Title: Eukaryotic translation initiation factor 6 (TIF6) in Candida albicans

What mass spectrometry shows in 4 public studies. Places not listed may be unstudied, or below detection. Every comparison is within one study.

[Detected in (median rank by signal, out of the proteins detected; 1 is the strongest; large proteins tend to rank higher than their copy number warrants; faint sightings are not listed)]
cultured cells	#520 of 3600 (3 studies, 250 to 540)
bone marrow-derived macrophages (Mus musculus with Candida albicans)	#2100 of 9300 (1 study)

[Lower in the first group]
Candida albicans SC5314 cells | Spider medium vs YNB minimal medium | 1.7x (n=4)